CHLRE_13g567700v5 (Histone H2A), Chlamydomonas reinhardtii

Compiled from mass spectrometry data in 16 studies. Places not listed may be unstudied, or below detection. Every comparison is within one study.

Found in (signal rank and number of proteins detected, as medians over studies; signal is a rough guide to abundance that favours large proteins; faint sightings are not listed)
• cultured cells | rank 500 of 2400 (14 studies, middle half 130 to 970)

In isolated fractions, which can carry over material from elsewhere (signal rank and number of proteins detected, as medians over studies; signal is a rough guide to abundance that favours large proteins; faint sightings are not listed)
• cultured cells, nucleus | rank 11 of 460 (1 study)
• cultured cells, extracellular vesicles | rank 280 of 1400 (1 study)